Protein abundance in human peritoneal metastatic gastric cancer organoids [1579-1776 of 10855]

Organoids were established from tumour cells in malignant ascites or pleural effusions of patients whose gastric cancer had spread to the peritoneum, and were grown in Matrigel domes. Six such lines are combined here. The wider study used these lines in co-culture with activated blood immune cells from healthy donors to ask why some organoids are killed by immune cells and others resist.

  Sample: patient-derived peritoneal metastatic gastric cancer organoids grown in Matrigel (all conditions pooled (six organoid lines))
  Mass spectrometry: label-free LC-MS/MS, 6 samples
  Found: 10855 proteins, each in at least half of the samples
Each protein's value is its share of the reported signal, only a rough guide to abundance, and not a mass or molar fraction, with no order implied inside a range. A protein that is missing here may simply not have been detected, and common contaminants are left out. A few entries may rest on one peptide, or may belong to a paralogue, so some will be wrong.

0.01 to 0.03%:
  ACACA – Acetyl-CoA carboxylase 1
  ACAD9 – Complex I assembly factor ACAD9, mitochondrial
  ACADS – Short-chain specific acyl-CoA dehydrogenase, mitochondrial
  ACO1 – Cytoplasmic aconitate hydratase
  ACTL6A – Actin-like protein 6A
  ADRM1 – Proteasomal ubiquitin receptor ADRM1
  AEBP1 – Adipocyte enhancer-binding protein 1
  AGMAT – Guanidino acid hydrolase, mitochondrial
  AGPS – Alkyldihydroxyacetonephosphate synthase, peroxisomal
  AIP – AH receptor-interacting protein
  AK4 – Adenylate kinase 4, mitochondrial
  ANXA13 – Annexin A13
  AP1S1 – AP-1 complex subunit sigma-1A
  AP2A2 – AP-2 complex subunit alpha-2
  APOL2 – Apolipoprotein L2
  ASL – Argininosuccinate lyase
  ASNS – Asparagine synthetase [glutamine-hydrolyzing]
  ATXN2L – Ataxin-2-like protein
  B4GALT5 – Beta-1,4-galactosyltransferase 5
  CAPN15 – Calpain-15
  CARS1 – Cysteine--tRNA ligase, cytoplasmic
  CASP3 – Caspase-3
  CCAR1 – Cell division cycle and apoptosis regulator protein 1
  CDIPT – CDP-diacylglycerol--inositol 3-phosphatidyltransferase
  CDK1 – Cyclin-dependent kinase 1
  CEMIP – Cell migration-inducing and hyaluronan-binding protein
  CGN – Cingulin
  CHN1 – N-chimaerin
  CHORDC1 – Cysteine and histidine-rich domain-containing protein 1
  CIRBP – Cold-inducible RNA-binding protein
  CLINT1 – Clathrin interactor 1
  CMTR2 – Cap-specific mRNA (nucleoside-2'-O-)-methyltransferase 2
  COA3 – Cytochrome c oxidase assembly factor 3 homolog, mitochondrial
  COG1 – Conserved oligomeric Golgi complex subunit 1
  COX7A2 – Cytochrome c oxidase subunit 7A2, mitochondrial
  CPSF7 – Cleavage and polyadenylation specificity factor subunit 7
  CSNK2B – Casein kinase II subunit beta
  CSTF2 – Cleavage stimulation factor subunit 2
  CTBP2 – C-terminal-binding protein 2
  CTPS1 – CTP synthase 1
  DAD1 – Dolichyl-diphosphooligosaccharide--protein glycosyltransferase subunit DAD1
  DBNL – Drebrin-like protein
  DDX19A – ATP-dependent RNA helicase DDX19A
  DDX39A – ATP-dependent RNA helicase DDX39A
  DIAPH1 – Protein diaphanous homolog 1
  DNAJC11 – DnaJ homolog subfamily C member 11
  DNAJC8 – DnaJ homolog subfamily C member 8
  DPP9 – Dipeptidyl peptidase 9
  EIF2A – Eukaryotic translation initiation factor 2A
  FAHD1 – Oxaloacetate tautomerase FAHD1, mitochondrial
  FAM83H – Protein FAM83H
  FKBP11 – Peptidyl-prolyl cis-trans isomerase FKBP11
  FTL – Ferritin light chain
  FTSJ3 – pre-rRNA 2'-O-ribose RNA methyltransferase FTSJ3
  FUCA1 – Tissue alpha-L-fucosidase
  GALNT7 – N-acetylgalactosaminyltransferase 7
  GCC1 – GRIP and coiled-coil domain-containing protein 1
  GDF15 – Growth/differentiation factor 15
  GHITM – Growth hormone-inducible transmembrane protein
  GIPC1 – PDZ domain-containing protein GIPC1
  GLB1L2 – Beta-galactosidase-1-like protein 2
  GNG12 – Guanine nucleotide-binding protein G(I)/G(S)/G(O) subunit gamma-12
  GNPDA1 – Glucosamine-6-phosphate deaminase 1
  GOLT1B – Vesicle transport protein GOT1B
  HEBP1 – Heme-binding protein 1
  HINT2 – Adenosine 5'-monophosphoramidase HINT2
  HSD17B2 – 17-beta-hydroxysteroid dehydrogenase type 2
  HUWE1 – E3 ubiquitin-protein ligase HUWE1
  INF2 – Inverted formin-2
  IST1 – IST1 homolog
  ITPA – Inosine triphosphate pyrophosphatase
  IVD – Isovaleryl-CoA dehydrogenase, mitochondrial
  JPT1 – Jupiter microtubule associated homolog 1
  KCNK1 – Potassium channel subfamily K member 1
  KGD4 – Alpha-ketoglutarate dehydrogenase component 4
  KIAA1217 – Sickle tail protein homolog
  LAMB3 – Laminin subunit beta-3
  LEMD2 – LEM domain-containing protein 2
  LRPAP1 – Alpha-2-macroglobulin receptor-associated protein
  LRRK1 – Leucine-rich repeat serine/threonine-protein kinase 1
  LYPLA2 – Acyl-protein thioesterase 2
  MAPK13 – Mitogen-activated protein kinase 13
  MCM2 – DNA replication licensing factor MCM2
  MDC1 – Mediator of DNA damage checkpoint protein 1
  METAP1 – Methionine aminopeptidase 1
  METAP2 – Methionine aminopeptidase 2
  MPDU1 – Mannose-P-dolichol utilization defect 1 protein
  MRPL28 – Large ribosomal subunit protein bL28m
  MRPL41 – Large ribosomal subunit protein mL41
  MRPL47 – Large ribosomal subunit protein uL29m
  MRPL50 – Large ribosomal subunit protein mL50
  MRPS26 – Small ribosomal subunit protein mS26
  MRPS33 – Small ribosomal subunit protein mS33
  MRRF – Ribosome-recycling factor, mitochondrial
  MTHFD1L – Monofunctional C1-tetrahydrofolate synthase, mitochondrial
  MTREX – Exosome RNA helicase MTR4
  MYO18A
  MYO1E – Unconventional myosin-Ie
  MYO6 – Unconventional myosin-VI
  NAPA – Alpha-soluble NSF attachment protein
  NDUFA12 – NADH dehydrogenase [ubiquinone] 1 alpha subcomplex subunit 12
  NDUFB4 – NADH dehydrogenase [ubiquinone] 1 beta subcomplex subunit 4
  NDUFV1 – NADH dehydrogenase [ubiquinone] flavoprotein 1, mitochondrial
  NFKB1 – Nuclear factor NF-kappa-B p105 subunit
  NHP2 – H/ACA ribonucleoprotein complex subunit 2
  NIT2 – Omega-amidase NIT2
  NOL7 – U3 small nucleolar RNA-associated protein NOL7
  NSUN2 – RNA cytosine C(5)-methyltransferase NSUN2
  NT5E – 5'-nucleotidase
  NUP50 – Nuclear pore complex protein Nup50
  NUP98 – Nuclear pore complex protein Nup98-Nup96
  OPA1 – Dynamin-like GTPase OPA1, mitochondrial
  P4HA1 – Prolyl 4-hydroxylase subunit alpha-1
  PCNP – PEST proteolytic signal-containing nuclear protein
  PDXP – Chronophin
  PEPD – Xaa-Pro dipeptidase
  PFKM – ATP-dependent 6-phosphofructokinase, muscle type
  PGM1 – Phosphoglucomutase-1
  PGM2 – Phosphopentomutase
  PGRMC2 – Membrane-associated progesterone receptor component 2
  PHYKPL – 5-phosphohydroxy-L-lysine phospho-lyase
  PLOD2 – Procollagen-lysine,2-oxoglutarate 5-dioxygenase 2
  PLPP2 – Phospholipid phosphatase 2
  POLR2H – DNA-directed RNA polymerases I, II, and III subunit RPABC3
  PPIL1 – Peptidyl-prolyl cis-trans isomerase-like 1
  PPP2R2A – Serine/threonine-protein phosphatase 2A 55 kDa regulatory subunit B alpha isoform
  PRKAR2A – cAMP-dependent protein kinase type II-alpha regulatory subunit
  PRXL2A – Peroxiredoxin-like 2A
  PSMB5 – Proteasome subunit beta type-5
  PSMD5 – 26S proteasome non-ATPase regulatory subunit 5
  PTGR1 – Prostaglandin reductase 1
  PTMS – Parathymosin
  PTPN1 – Tyrosine-protein phosphatase non-receptor type 1
  RAB5B – Ras-related protein Rab-5B
  RAD21 – Double-strand-break repair protein rad21 homolog
  RAE1 – mRNA export factor RAE1
  RCN2 – Reticulocalbin-2
  RPA1 – Replication protein A 70 kDa DNA-binding subunit
  SAFB2 – Scaffold attachment factor B2
  SART3 – Spliceosome associated factor 3, U4/U6 recycling protein
  SCAMP2 – Secretory carrier-associated membrane protein 2
  SCD – Stearoyl-CoA desaturase
  SDF4 – 45 kDa calcium-binding protein
  SDR16C5 – Epidermal retinol dehydrogenase 2
  SELENOH – Selenoprotein H
  SEPTIN10 – Septin-10
  SH3GLB2 – Endophilin-B2
  SIPA1 – Signal-induced proliferation-associated protein 1
  SMC1A – Structural maintenance of chromosomes protein 1A
  SPTLC1 – Serine palmitoyltransferase 1
  SRP54 – Signal recognition particle subunit SRP54
  SRP68 – Signal recognition particle subunit SRP68
  SRPRA – Signal recognition particle receptor subunit alpha
  STAU1 – Double-stranded RNA-binding protein Staufen homolog 1
  STUB1 – E3 ubiquitin-protein ligase CHIP
  SUGT1 – Protein SGT1 homolog
  SULT1A3/SULT1A4 – Sulfotransferase 1A3
  TMX3 – Protein disulfide-isomerase TMX3
  TOLLIP – Toll-interacting protein
  TP53I11 – Tumor protein p53-inducible protein 11
  TP53I3 – Quinone oxidoreductase PIG3
  TSFM – Elongation factor Ts, mitochondrial
  TSPAN1 – Tetraspanin-1
  TTC21A – Tetratricopeptide repeat protein 21A
  UBA2 – SUMO-activating enzyme subunit 2
  UBE2K – Ubiquitin-conjugating enzyme E2 K
  UCHL5 – Ubiquitin carboxyl-terminal hydrolase isozyme L5
  UMPS – Uridine 5'-monophosphate synthase
  UQCRH – Cytochrome b-c1 complex subunit 6, mitochondrial
  VBP1 – Prefoldin subunit 3
  VILL – Villin-like protein
  YARS2 – Tyrosine--tRNA ligase, mitochondrial
  YIPF3 – Protein YIPF3
  ZFPL1 – Zinc finger protein-like 1

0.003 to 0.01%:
  AP1M2 – AP-1 complex subunit mu-2
  ATP6AP2 – Renin receptor
  ATP6V1E1 – V-type proton ATPase subunit E 1
  CDK5RAP3 – CDK5 regulatory subunit-associated protein 3
  CLPP – ATP-dependent Clp protease proteolytic subunit, mitochondrial
  CLUH – Clustered mitochondria protein homolog
  CTPS2 – CTP synthase 2
  GNAS
  GNE – Bifunctional UDP-N-acetylglucosamine 2-epimerase/N-acetylmannosamine kinase
  ILVBL – 2-hydroxyacyl-CoA lyase 2
  MKI67 – Proliferation marker protein Ki-67
  MRPL44 – Large ribosomal subunit protein mL44
  NIP7 – 60S ribosome subunit biogenesis protein NIP7 homolog
  PARP10 – Protein mono-ADP-ribosyltransferase PARP10
  PDCD5 – Programmed cell death protein 5
  PGP – Glycerol-3-phosphate phosphatase
  PSMD9 – 26S proteasome non-ATPase regulatory subunit 9
  RAB11FIP1 – Rab11 family-interacting protein 1
  RPS6KA1 – Ribosomal protein S6 kinase alpha-1
  SF3B4 – Splicing factor 3B subunit 4
  SLC44A1 – Choline transporter-like protein 1
  SRSF11 – Serine/arginine-rich splicing factor 11
  TAP2 – Antigen peptide transporter 2
  TMA16 – Translation machinery-associated protein 16